Title: Small molecules in purified laboratory mouse diet pellets

Methanol extracts of a purified mouse diet were profiled by untargeted reversed-phase LC-MS. Purified diets are made from refined ingredients, typically a milk or isolated protein, starch or maltodextrin, sugar, vegetable oil, cellulose and added vitamins and minerals. This diet was used as a contrast to grain-based chow in a study of how diet shapes gut microbes and intestinal stem cells in stressed mice.

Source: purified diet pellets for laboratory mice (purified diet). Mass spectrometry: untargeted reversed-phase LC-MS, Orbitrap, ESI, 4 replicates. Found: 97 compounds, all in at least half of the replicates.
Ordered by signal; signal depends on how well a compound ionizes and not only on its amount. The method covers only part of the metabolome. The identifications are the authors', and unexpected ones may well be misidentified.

rank,molecule
1,"9,10-Epoxyoctadecenoic acid"
2,Citric acid
3,Trehalose
4,13-Hydroperoxylinoleic acid
5,Sorbitol
6,"9,10-DiHOME"
7,Phenylalanine
8,3-Hydroxybutyric acid
9,2-Oxoadipic acid
10,Adenine
11,Maltotriose
12,Stearidonic acid
13,Stachyose
14,Lyxose
15,LPC 14:0
16,3-Hydroxytetradecanoic acid
17,Linoleic acid
18,Pyrrole-2-carboxylic acid
19,Indole
20,Leucine
21,Kynurenine
22,Coumarin
23,Ribose
24,Thymine
25,"Ribose 1,5-bisphosphate"
26,Guanidinosuccinic acid
27,Maltohexaose
28,Azelaic acid
29,Myristoleic acid
30,N-Acetylglutamic acid
31,Quinoline
32,Tyrosine
33,DOPA
34,Pterin
35,Methionine sulfoxide
36,Carnitine
37,Theophylline
38,Maltotetraose
39,Hesperetin
40,Glycitin
41,Hydroxyproline
42,Hexadecanedioic acid
43,Coumaric acid
44,Myristic acid
45,Folic acid
46,GABA
47,Tryptamine
48,Thiamine
49,Phenylacetylglycine
50,Ferulic acid
51,Phe-Pro
52,MG 18:2
53,Guanine
54,Urocanic acid
55,"15-Deoxy-delta-12,14-PGJ2"
56,Alanine
57,2-Methoxyhydroquinone
58,Octanoic acid
59,Sinapic acid
60,Naringenin
61,dCMP
62,2-Oxobutyric acid
63,Valyl-Phenylalanine
64,Fumaric acid
65,N-Acetylalanine
66,Vanillic acid
67,2'-Deoxyadenosine
68,LPC 17:0
69,12-OPDA
70,Sebacic acid
71,Leucyl-Alanine
72,Gingerol
73,Cinnamic acid
74,Pantolactone
75,Raffinose
76,Malvidin
77,Benzaldehyde
78,Coniferyl aldehyde
79,Quinaldic acid
80,Valine
81,CAR 4:0
82,6''-O-Malonylgenistin
83,4-Hydroxyphenylglycine
84,beta-Homomethionine
85,Cosmosiin
86,cAMP
87,Syringaresinol O-beta-D-glucoside
88,4-Oxododecanedioic acid
89,Astragalin
90,N-Lactoyl-phenylalanine
91,Deoxyguanosine
92,Mannonic acid
93,Gulonic acid
94,Alanyl-isoleucine
95,N-Formylmethionine
96,Daidzin
97,Cellobiose

Maltose oligomers (maltotriose, maltotetraose, maltohexaose) are detected, as expected from starch or maltodextrin ingredients. Oxidation products of linoleic acid, such as 9,10-epoxyoctadecenoic acid and 13-hydroperoxylinoleic acid, rank near the top, consistent with a diet rich in vegetable oil. Low levels of plant phenolics and isoflavone glycosides are also listed, and all annotations are putative.